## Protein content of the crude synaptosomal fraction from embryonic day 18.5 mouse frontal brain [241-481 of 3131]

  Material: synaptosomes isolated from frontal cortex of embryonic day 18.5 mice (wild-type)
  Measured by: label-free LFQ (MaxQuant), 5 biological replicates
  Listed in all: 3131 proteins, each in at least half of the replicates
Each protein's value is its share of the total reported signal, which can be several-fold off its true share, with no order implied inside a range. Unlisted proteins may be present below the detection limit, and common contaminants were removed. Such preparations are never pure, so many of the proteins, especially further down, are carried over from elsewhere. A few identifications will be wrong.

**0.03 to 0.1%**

| Gene name | Description |
| --- | --- |
| Acat2 | Acetyl-CoA acetyltransferase, cytosolic |
| Acly | ATP-citrate synthase |
| Acot7 | Cytosolic acyl coenzyme A thioester hydrolase |
| Actr1a | Alpha-centractin |
| Actr3 | Actin-related protein 3 |
| Adh5 | Alcohol dehydrogenase class-3 |
| Agk | Acylglycerol kinase, mitochondrial |
| Ahsg | Alpha-2-HS-glycoprotein |
| Alcam | CD166 antigen |
| Aldh2 | Aldehyde dehydrogenase, mitochondrial |
| Aldoc | Fructose-bisphosphate aldolase C |
| Alg2 | Alpha-1,3/1,6-mannosyltransferase ALG2 |
| Anp32a | Acidic leucine-rich nuclear phosphoprotein 32 family member A |
| Anp32b | Acidic leucine-rich nuclear phosphoprotein 32 family member B |
| Ap2b1 | AP-2 complex subunit beta |
| Ap2m1 | AP-2 complex subunit mu |
| Arf3/Arf1 | ADP-ribosylation factor 3 |
| Arpc1a | Actin-related protein 2/3 complex subunit 1A |
| Arpc4 | Actin-related protein 2/3 complex subunit 4 |
| Arpc5 | Actin-related protein 2/3 complex subunit 5 |
| Atat1 | Alpha-tubulin N-acetyltransferase 1 |
| Atp1a1 | Sodium/potassium-transporting ATPase subunit alpha-1 |
| Atp1b2 | Sodium/potassium-transporting ATPase subunit beta-2 |
| Atp2a2 | Sarcoplasmic/endoplasmic reticulum calcium ATPase 2 |
| Atp6v1a | V-type proton ATPase catalytic subunit A |
| Btf3 | Transcription factor BTF3 |
| C1qbp | Complement component 1 Q subcomponent-binding protein, mitochondrial |
| Cadm3 | Cell adhesion molecule 3 |
| Camk2b | Calcium/calmodulin-dependent protein kinase type II subunit beta |
| Cand1 | Cullin-associated NEDD8-dissociated protein 1 |
| Cap1 | Adenylyl cyclase-associated protein 1 |
| Cat | Catalase |
| Cbr1 | Carbonyl reductase [NADPH] 1 |
| Cd200 | OX-2 membrane glycoprotein |
| Cdc42 | Cell division control protein 42 homolog |
| Cdh13 | Cadherin-13 |
| Cdv3 | Protein CDV3 |
| Cfl2 | Cofilin-2 |
| Chchd2 | Coiled-coil-helix-coiled-coil-helix domain-containing protein 2 |
| Cisd1 | CDGSH iron-sulfur domain-containing protein 1 |
| Cntn1 | Contactin-1 |
| Cops7b | COP9 signalosome complex subunit 7b |
| Coro1c | Coronin-1C |
| Cotl1 | Coactosin-like protein |
| Crip2 | Cysteine-rich protein 2 |
| Cyb5b | Cytochrome b5 type B |
| Cyb5r3 | NADH-cytochrome b5 reductase 3 |
| Cyc1 | Cytochrome c1, heme protein, mitochondrial |
| Cycs | Cytochrome c, somatic |
| Dars1 | Aspartate--tRNA ligase, cytoplasmic |
| Ddah1 | N(G),N(G)-dimethylarginine dimethylaminohydrolase 1 |
| Ddah2 | Putative hydrolase DDAH2 |
| Ddx1 | ATP-dependent RNA helicase DDX1 |
| Ddx3x/D1Pas1 | ATP-dependent RNA helicase DDX3X |
| Ddx5 | Probable ATP-dependent RNA helicase DDX5 |
| Ddx6 | Probable ATP-dependent RNA helicase DDX6 |
| Dlat | Dihydrolipoyllysine-residue acetyltransferase component of pyruvate dehydrogenase complex, mitochondrial |
| Dld | Dihydrolipoyl dehydrogenase, mitochondrial |
| Dnm2 | Dynamin-2 |
| Dync1h1 | Cytoplasmic dynein 1 heavy chain 1 |
| Echs1 | Enoyl-CoA hydratase, mitochondrial |
| Edf1 | Endothelial differentiation-related factor 1 |
| Eif2s1 | Eukaryotic translation initiation factor 2 subunit 1 |
| Eif4a2 | Eukaryotic initiation factor 4A-II |
| Eif4b | Eukaryotic translation initiation factor 4B |
| Eif4h | Eukaryotic translation initiation factor 4H |
| Eif5a | Eukaryotic translation initiation factor 5A-1 |
| Elavl2 | ELAV-like protein 2 |
| Erp29 | Endoplasmic reticulum resident protein 29 |
| Etfa | Electron transfer flavoprotein subunit alpha, mitochondrial |
| Ewsr1 | RNA-binding protein EWS |
| Farsa | Phenylalanine--tRNA ligase alpha subunit |
| Fh | Fumarate hydratase, mitochondrial |
| Fkbp1a | Peptidyl-prolyl cis-trans isomerase FKBP1A |
| Fkbp3 | Peptidyl-prolyl cis-trans isomerase FKBP3 |
| Fmnl2 | Formin-like protein 2 |
| Ftl1 | Ferritin light chain 1 |
| Fus | RNA-binding protein FUS |
| G3bp1 | Ras GTPase-activating protein-binding protein 1 |
| G3bp2 | Ras GTPase-activating protein-binding protein 2 |
| Gatd3 | Glutamine amidotransferase-like class 1 domain-containing protein 3, mitochondrial |
| Gdi2 | Rab GDP dissociation inhibitor beta |
| Glud1 | Glutamate dehydrogenase 1, mitochondrial |
| Gna11 | Guanine nucleotide-binding protein subunit alpha-11 |
| Gnai1 | Guanine nucleotide-binding protein G(i) subunit alpha-1 |
| Gnai3 | Guanine nucleotide-binding protein G(i) subunit alpha-3 |
| Gnas | Guanine nucleotide-binding protein G(s) subunit alpha isoforms short |
| Gpc1 | Glypican-1 |
| Gpd2 | Glycerol-3-phosphate dehydrogenase, mitochondrial |
| Gpi | Glucose-6-phosphate isomerase |
| Gpm6b | Neuronal membrane glycoprotein M6-b |
| Gprin1 | G protein-regulated inducer of neurite outgrowth 1 |
| Gsk3b | Glycogen synthase kinase-3 beta |
| Gstp1/Gstp2 | Glutathione S-transferase P 1 |
| H1f10 | H1 histone family, member X |
| Hadha | Trifunctional enzyme subunit alpha, mitochondrial |
| Hint1 | Adenosine 5'-monophosphoramidase HINT1 |
| Hk1 | Hexokinase-1 |
| Hmgb2 | High mobility group protein B2 |
| Hmgcs1 | Hydroxymethylglutaryl-CoA synthase, cytoplasmic |
| Hnrnpa3 | Heterogeneous nuclear ribonucleoprotein A3 |
| Hnrnph1 | Heterogeneous nuclear ribonucleoprotein H |
| Hnrnpl | Heterogeneous nuclear ribonucleoprotein L |
| Hsd17b10 | 3-hydroxyacyl-CoA dehydrogenase type-2 |
| Hsd17b12 | Very-long-chain 3-oxoacyl-CoA reductase |
| Hsd17b4 | Peroxisomal multifunctional enzyme type 2 |
| Hsdl1 | Inactive hydroxysteroid dehydrogenase-like protein 1 |
| Hspa4 | Heat shock 70 kDa protein 4 |
| Idh1 | Isocitrate dehydrogenase [NADP] cytoplasmic |
| Idh2 | Isocitrate dehydrogenase [NADP], mitochondrial |
| Idh3b | Isocitrate dehydrogenase |
| Igsf3 | Immunoglobulin superfamily member 3 |
| Ina | Alpha-internexin |
| Ipo5 | Importin-5 |
| Kgd4 | Alpha-ketoglutarate dehydrogenase component 4 |
| Kpnb1 | Importin subunit beta-1 |
| L1cam | Neural cell adhesion molecule L1 |
| Lasp1 | LIM and SH3 domain protein 1 |
| Ldhb | L-lactate dehydrogenase B chain |
| Lrp1 | Prolow-density lipoprotein receptor-related protein 1 |
| Lrrc59 | Leucine-rich repeat-containing protein 59 |
| Lsamp | Limbic system-associated membrane protein |
| Map1lc3a | Microtubule-associated protein 1 light chain 3 alpha |
| Map1lc3b | Microtubule-associated protein 1 light chain 3 beta |
| Map2 | Microtubule-associated protein 2 |
| Marcksl1 | MARCKS-related protein |
| Matr3 | Matrin-3 |
| Mif | Macrophage migration inhibitory factor |
| Mtch2 | Mitochondrial carrier homolog 2 |
| Myh10 | Myosin-10 |
| Nap1l1 | Nucleosome assembly protein 1-like 1 |
| Ncl | Nucleolin |
| Ndufa10 | NADH dehydrogenase [ubiquinone] 1 alpha subcomplex subunit 10, mitochondrial |
| Ndufa6 | NADH dehydrogenase [ubiquinone] 1 alpha subcomplex subunit 6 |
| Ndufa8 | NADH dehydrogenase [ubiquinone] 1 alpha subcomplex subunit 8 |
| Ndufb4 | NADH dehydrogenase [ubiquinone] 1 beta subcomplex subunit 4 |
| Ndufs1 | NADH-ubiquinone oxidoreductase 75 kDa subunit, mitochondrial |
| Ndufs2 | NADH dehydrogenase [ubiquinone] iron-sulfur protein 2, mitochondrial |
| Ndufs3 | NADH dehydrogenase [ubiquinone] iron-sulfur protein 3, mitochondrial |
| Ndufv1 | NADH dehydrogenase [ubiquinone] flavoprotein 1, mitochondrial |
| Nedd4 | E3 ubiquitin-protein ligase NEDD4 |
| Negr1 | Neuronal growth regulator 1 |
| Nipsnap1 | Protein NipSnap homolog 1 |
| Nme1 | Nucleoside diphosphate kinase A |
| Nme2 | Nucleoside diphosphate kinase B |
| Nono | Non-POU domain-containing octamer-binding protein |
| Nptn | Neuroplastin |
| Nsf | Vesicle-fusing ATPase |
| Ntm | Neurotrimin |
| P4hb | Protein disulfide-isomerase |
| Pafah1b1 | Platelet-activating factor acetylhydrolase IB subunit beta |
| Pafah1b2 | Platelet-activating factor acetylhydrolase IB subunit alpha2 |
| Pafah1b3 | Platelet-activating factor acetylhydrolase IB subunit alpha1 |
| Palm | Paralemmin-1 |
| Park7 | Parkinson disease protein 7 homolog |
| Pdha1 | Pyruvate dehydrogenase E1 component subunit alpha, somatic form, mitochondrial |
| Pdhb | Pyruvate dehydrogenase E1 component subunit beta, mitochondrial |
| Pdia4 | Protein disulfide-isomerase A4 |
| Pgrmc1 | Membrane-associated progesterone receptor component 1 |
| Phgdh | D-3-phosphoglycerate dehydrogenase |
| Ppib | Peptidyl-prolyl cis-trans isomerase B |
| Ppp1cb | Serine/threonine-protein phosphatase PP1-beta catalytic subunit |
| Prdx3 | Thioredoxin-dependent peroxide reductase, mitochondrial |
| Prdx6 | Peroxiredoxin-6 |
| Prkar2b | cAMP-dependent protein kinase type II-beta regulatory subunit |
| Prkra | Interferon-inducible double-stranded RNA-dependent protein kinase activator A |
| Psma1 | Proteasome subunit alpha type-1 |
| Psma4 | Proteasome subunit alpha type-4 |
| Psma5 | Proteasome subunit alpha type-5 |
| Psma6 | Proteasome subunit alpha type-6 |
| Psma7 | Proteasome subunit alpha type-7 |
| Psmb1 | Proteasome subunit beta type-1 |
| Psmb3 | Proteasome subunit beta type-3 |
| Psmb5 | Proteasome subunit beta type-5 |
| Psmb6 | Proteasome subunit beta type-6 |
| Ptbp2 | Polypyrimidine tract-binding protein 2 |
| Ptges3 | Prostaglandin E synthase 3 |
| Rab1b | Ras-related protein Rab-1B |
| Rab35 | Ras-related protein Rab-35 |
| Rab3a | Ras-related protein Rab-3A |
| Rab3d | Ras-related protein Rab-3D |
| Rab5c | Ras-related protein Rab-5C |
| Rac3 | Ras-related C3 botulinum toxin substrate 3 |
| Rala | Ras-related protein Ral-A |
| Ranbp1 | Ran-specific GTPase-activating protein |
| Rbm3 | RNA-binding protein 3 |
| Rhoa | Transforming protein RhoA |
| Rhob | Rho-related GTP-binding protein RhoB |
| Rpl10/Rpl10l | Large ribosomal subunit protein uL16 |
| Rpl26 | Large ribosomal subunit protein uL24 |
| Rpl32 | Large ribosomal subunit protein eL32 |
| Rpl35a | Large ribosomal subunit protein eL33 |
| Rpl9 | Large ribosomal subunit protein uL6 |
| Rplp1 | Large ribosomal subunit protein P1 |
| Rpn1 | Dolichyl-diphosphooligosaccharide--protein glycosyltransferase subunit 1 |
| Rpn2 | Dolichyl-diphosphooligosaccharide--protein glycosyltransferase subunit 2 |
| Rps24 | Small ribosomal subunit protein eS24 |
| Rtn3 | Reticulon-3 |
| Scamp1 | Secretory carrier-associated membrane protein 1 |
| Sdc3 | Syndecan-3 |
| Sdhb | Succinate dehydrogenase [ubiquinone] iron-sulfur subunit, mitochondrial |
| Septin2 | Septin-2 |
| Septin6 | Septin-6 |
| Serpinh1 | Serpin H1 |
| Sfxn1 | Sideroflexin-1 |
| Sfxn3 | Sideroflexin-3 |
| Slc25a11 | Mitochondrial 2-oxoglutarate/malate carrier protein |
| Slc25a12 | Electrogenic aspartate/glutamate antiporter SLC25A12, mitochondrial |
| Slc25a13 | Electrogenic aspartate/glutamate antiporter SLC25A13, mitochondrial |
| Slc3a2 | Amino acid transporter heavy chain SLC3A2 |
| Slc6a1 | Sodium- and chloride-dependent GABA transporter 1 |
| Snap25 | Synaptosomal-associated protein 25 |
| Sod2 | Superoxide dismutase [Mn], mitochondrial |
| Sptbn1 | Spectrin beta chain, non-erythrocytic 1 |
| Sptbn2 | Spectrin beta chain |
| Src | Proto-oncogene tyrosine-protein kinase Src |
| St13 | Hsc70-interacting protein |
| Stx1b | Syntaxin-1B |
| Suclg1 | Succinate--CoA ligase [ADP/GDP-forming] subunit alpha, mitochondrial |
| Syp | Synaptophysin |
| Syt1 | Synaptotagmin-1 |
| Tagln3 | Transgelin-3 |
| Taldo1 | Transaldolase |
| Tecr | Very-long-chain enoyl-CoA reductase |
| Tf | Serotransferrin |
| Timm50 | Mitochondrial import inner membrane translocase subunit TIM50 |
| Tnik | Traf2 and NCK-interacting protein kinase |
| Trim28 | Transcription intermediary factor 1-beta |
| Tubb6 | Tubulin beta-6 chain |
| Ube2l3 | Ubiquitin-conjugating enzyme E2 L3 |
| Upf1 | Regulator of nonsense transcripts 1 |
| Uqcr10 | Cytochrome b-c1 complex subunit 9 |
| Uqcrb | Cytochrome b-c1 complex subunit 7 |
| Uqcrfs1 | Cytochrome b-c1 complex subunit Rieske, mitochondrial |
| Uqcrq | Cytochrome b-c1 complex subunit 8 |
| Usp5 | Ubiquitin carboxyl-terminal hydrolase 5 |
| Vapa | Vesicle-associated membrane protein-associated protein A |
| Vapb | Vesicle-associated membrane protein-associated protein B |
| Vps13a | Intermembrane lipid transfer protein VPS13A |
| Vps26b | Vacuolar protein sorting-associated protein 26B |
| Vps35 | Vacuolar protein sorting-associated protein 35 |